CCT-theta (NCU07567) in Neurospora crassa

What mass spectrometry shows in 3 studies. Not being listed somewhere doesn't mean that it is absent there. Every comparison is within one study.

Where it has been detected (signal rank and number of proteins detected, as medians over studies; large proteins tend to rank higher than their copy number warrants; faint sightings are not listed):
- cultured cells	#190 of 3200 (2 studies, 130 to 250)
- mycelium	#250 of 3600 (1 study)
- conidia	#260 of 3600 (1 study)